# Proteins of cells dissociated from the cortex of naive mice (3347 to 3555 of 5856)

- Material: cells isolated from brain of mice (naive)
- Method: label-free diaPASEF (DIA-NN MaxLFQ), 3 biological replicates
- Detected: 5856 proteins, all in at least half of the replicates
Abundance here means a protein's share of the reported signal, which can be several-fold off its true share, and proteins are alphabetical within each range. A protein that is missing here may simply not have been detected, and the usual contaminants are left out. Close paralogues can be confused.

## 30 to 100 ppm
gene,protein
Acp2,Lysosomal acid phosphatase
Adpgk,ADP-dependent glucokinase
Adprs,ADP-ribosylhydrolase ARH3
Adsl,Adenylosuccinate lyase
Akap10,"A-kinase anchor protein 10, mitochondrial"
Akt1,RAC-alpha serine/threonine-protein kinase
Ankrd46,Ankyrin repeat domain-containing protein 46
Anpep,Aminopeptidase N
Aoc3,Amine oxidase [copper-containing] 3
Apip,Methylthioribulose-1-phosphate dehydratase
Arhgef9,Rho guanine nucleotide exchange factor 9
Arl15,ADP-ribosylation factor-like protein 15
Armc8,Armadillo repeat-containing protein 8
Aspa,Aspartoacylase
Capn7,Calpain-7
Cep131,Centrosomal protein of 131 kDa
Chkb,Choline/ethanolamine kinase
Clec2l,C-type lectin domain family 2 member L
Clns1a,Methylosome subunit pICln
Clpx,"ATP-dependent clpX-like chaperone, mitochondrial"
Creld2,Protein disulfide isomerase Creld2
Daglb,Diacylglycerol lipase-beta
Dennd4b,DENN domain-containing protein 4B
Diaph2,Protein diaphanous homolog 2
Dmd,Dystrophin
Eci2,Enoyl-CoA delta isomerase 2
Ecsit,"Evolutionarily conserved signaling intermediate in Toll pathway, mitochondrial"
Eif4g3,Eukaryotic translation initiation factor 4 gamma 3
Eml3,Echinoderm microtubule-associated protein-like 3
Endog,"Endonuclease G, mitochondrial"
Epn3,Epsin-3
Fads1,Acyl-CoA (8-3)-desaturase
Fam3c,Protein FAM3C
Gaa,Lysosomal alpha-glucosidase
Gid8,Glucose-induced degradation protein 8 homolog
Gla,Alpha-galactosidase A
Gmppa,Mannose-1-phosphate guanylyltransferase regulatory subunit alpha
Hgfac,Hepatocyte growth factor activator serine protease
Hnrnpdl,Heterogeneous nuclear ribonucleoprotein D-like
Hsdl2,Hydroxysteroid dehydrogenase-like protein 2
Hspbp1,Hsp70-binding protein 1
Htra1,Serine protease HTRA1
Ints3,Integrator complex subunit 3
Isoc1,Isochorismatase domain-containing protein 1
Isoc2a,Isochorismatase domain-containing protein 2A
Kdm1a,Lysine-specific histone demethylase 1A
Kpna4,Importin subunit alpha-3
Kyat3,Kynurenine--oxoglutarate transaminase 3
Lamtor1,Ragulator complex protein LAMTOR1
Larp1,La-related protein 1
Letmd1,LETM1 domain-containing protein 1
Lman2l,VIP36-like protein
Lpcat4,Lysophospholipid acyltransferase LPCAT4
Lrrc4b,Leucine-rich repeat-containing protein 4B
Lrrc4c,Leucine-rich repeat-containing protein 4C
Map3k2,Mitogen-activated protein kinase kinase kinase 2
Map7,Ensconsin
Map7d2,MAP7 domain-containing protein 2
Mrpl13,Large ribosomal subunit protein uL13m
Mrps24,Small ribosomal subunit protein uS3m
Naa25,"N-alpha-acetyltransferase 25, NatB auxiliary subunit"
Nae1,NEDD8-activating enzyme E1 regulatory subunit
Ndrg1,Protein NDRG1
Nsg1,Neuronal vesicle trafficking-associated protein 1
Odr4,Protein odr-4 homolog
Ogfr,Opioid growth factor receptor
Panx2,Pannexin-2
Pdcl,Phosducin-like protein
Pdpr,"Pyruvate dehydrogenase phosphatase regulatory subunit, mitochondrial"
Pdxdc1,Pyridoxal-dependent decarboxylase domain-containing protein 1
Pianp,PILR alpha-associated neural protein
Pik3ap1,Phosphoinositide 3-kinase adapter protein 1
Plxnc1,Plexin-C1
Polr2d,DNA-directed RNA polymerase II subunit RPB4
Ppp1r2,Protein phosphatase inhibitor 2
Ppp2r2d,Serine/threonine-protein phosphatase 2A 55 kDa regulatory subunit B delta isoform
Prkar1b,cAMP-dependent protein kinase type I-beta regulatory subunit
Psip1,PC4 and SFRS1-interacting protein
Ptgds,Prostaglandin-H2 D-isomerase
Ptpmt1,Phosphatidylglycerophosphatase and protein-tyrosine phosphatase 1
Ptpro,Receptor-type tyrosine-protein phosphatase O
Pvr,Poliovirus receptor
Rab11fip2,Rab11 family-interacting protein 2
Rab24,Ras-related protein Rab-24
Rabgap1,Rab GTPase-activating protein 1
Rdh5,Retinol dehydrogenase 5
Rer1,Protein RER1
Rras2,Ras-related protein R-Ras2
Sco2,"Protein SCO2 homolog, mitochondrial"
Scyl1,N-terminal kinase-like protein
Sdk2,Protein sidekick-2
Sema7a,Semaphorin-7A
Smdt1,"Essential MCU regulator, mitochondrial"
Snrpd2,Small nuclear ribonucleoprotein Sm D2
Snx15,Sorting nexin-15
Son,Protein SON
Stk24,Serine/threonine-protein kinase 24
Stxbp3,Syntaxin-binding protein 3
Tmem167a,Protein kish-A
Trp53i11,Tumor protein p53-inducible protein 11
Ttc39b,Tetratricopeptide repeat protein 39B
Ube2b,Ubiquitin-conjugating enzyme E2 B
Ube4a,Ubiquitin conjugation factor E4 A
Ubl5,Ubiquitin-like protein 5
Urod,Uroporphyrinogen decarboxylase
Vps50,Syndetin
Wdr45,WD repeat domain phosphoinositide-interacting protein 4
Yeats2,YEATS domain-containing protein 2

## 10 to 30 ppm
gene,protein name
Adam8,Disintegrin and metalloproteinase domain-containing protein 8
Akap9,A-kinase anchor protein 9
Ankib1,Ankyrin repeat and IBR domain-containing protein 1
Anp32b,Acidic leucine-rich nuclear phosphoprotein 32 family member B
Ap4b1,AP-4 complex subunit beta-1
Arhgdib,Rho GDP-dissociation inhibitor 2
Arhgef12,Rho guanine nucleotide exchange factor 12
Armt1,Damage-control phosphatase ARMT1
Asphd2,Aspartate beta-hydroxylase domain-containing protein 2
Bcas3,BCAS3 microtubule associated cell migration factor
Bid,BH3-interacting domain death agonist
Capn1,Calpain-1 catalytic subunit
Caprin1,Caprin-1
Ccdc43,Coiled-coil domain-containing protein 43
Ccdc90b,"Coiled-coil domain-containing protein 90B, mitochondrial"
Cct6b,T-complex protein 1 subunit zeta-2
Cd99l2,CD99 antigen-like protein 2
Cds1,Phosphatidate cytidylyltransferase 1
Cenpi,Centromere protein I
Chgb,Secretogranin-1
Cobll1,Cordon-bleu protein-like 1
Comp,Cartilage oligomeric matrix protein
Cul4a,Cullin-4A
Dcakd,Dephospho-CoA kinase domain-containing protein
Dcun1d3,DCN1-like protein 3
Desi1,Desumoylating isopeptidase 1
Dgke,Diacylglycerol kinase epsilon
Dgkh,Diacylglycerol kinase eta
Dgkq,Diacylglycerol kinase theta
Eif2s2,Eukaryotic translation initiation factor 2 subunit 2
Emc3,ER membrane protein complex subunit 3
F8a1,40-kDa huntingtin-associated protein
Faah,Fatty-acid amide hydrolase 1
FAM120A,Constitutive coactivator of PPAR-gamma-like protein 1
Fat3,Protocadherin Fat 3
Fbxo21,F-box only protein 21
Fbxo3,F-box only protein 3
Gga3,ADP-ribosylation factor-binding protein GGA3
Gm11639,Predicted gene 11639
Gpcpd1,Glycerophosphocholine phosphodiesterase GPCPD1
Gsdme,Gasdermin-E
Gys1,"Glycogen [starch] synthase, muscle"
Hectd1,E3 ubiquitin-protein ligase HECTD1
Hmgcs1,"Hydroxymethylglutaryl-CoA synthase, cytoplasmic"
Hnrnpab,Heterogeneous nuclear ribonucleoprotein A/B
Hook3,Protein Hook homolog 3
Incenp,Inner centromere protein
Ipo4,Importin-4
Katnal1,Katanin p60 ATPase-containing subunit A-like 1
Kpna6/Kpna1,Importin subunit alpha-7
Lactb2,Endoribonuclease LACTB2
Lgi2,Leucine-rich repeat LGI family member 2
Lrfn3,Leucine-rich repeat and fibronectin type-III domain-containing protein 3
Mettl7a1,Methyltransferase-like 7A1
Mri1,Methylthioribose-1-phosphate isomerase
Mrpl37,Large ribosomal subunit protein mL37
Mrpl39,Large ribosomal subunit protein mL39
Myo1c,Unconventional myosin-Ic
Ncor1,Nuclear receptor corepressor 1
Necab1,N-terminal EF-hand calcium-binding protein 1
Neto1,Neuropilin and tolloid-like protein 1
Nsmf,NMDA receptor synaptonuclear signaling and neuronal migration factor
Nudt9,"ADP-ribose pyrophosphatase, mitochondrial"
Pbrm1,Protein polybromo-1
Pcdh7,Protocadherin 7
Pex19,Peroxisomal biogenesis factor 19
Pfkfb2,"6-phosphofructo-2-kinase/fructose-2,6-bisphosphatase 2"
Pisd,"Phosphatidylserine decarboxylase proenzyme, mitochondrial"
Plch2,"1-phosphatidylinositol 4,5-bisphosphate phosphodiesterase eta-2"
Rabgef1,Rab5 GDP/GTP exchange factor
Rae1,mRNA export factor
Rdh11,Retinol dehydrogenase 11
Retreg2,Reticulophagy regulator 2
Ric8a,Chaperone Ric-8A
Rptor,Regulatory-associated protein of mTOR
Rragc,Ras-related GTP-binding protein C
Rwdd1,RWD domain-containing protein 1
Sec62,Translocation protein SEC62
Seh1l,Nucleoporin SEH1
Slc12a9,Solute carrier family 12 member 9
Slc15a2,Solute carrier family 15 member 2
Slc7a5,Large neutral amino acids transporter small subunit 1
Smc1a,Structural maintenance of chromosomes protein 1A
Sncg,Gamma-synuclein
Snw1,SNW domain-containing protein 1
Spcs3,Signal peptidase complex subunit 3
Stum,Protein stum homolog
Surf4,Surfeit locus protein 4
Taok1,Serine/threonine-protein kinase TAO1
Tcp11l1,T-complex protein 11-like protein 1
Tmed4,Transmembrane emp24 domain-containing protein 4
Tmsb15b1,Thymosin beta
Tp53bp1,TP53-binding protein 1
Tpp1,Tripeptidyl-peptidase 1
Ubqln4,Ubiquilin-4
Uchl5,Ubiquitin carboxyl-terminal hydrolase isozyme L5
Utrn,Utrophin
Vps11,Vacuolar protein sorting-associated protein 11 homolog
Washc1,WASH complex subunit 1
Wipf2,WAS/WASL-interacting protein family member 2
Zyx,Zyxin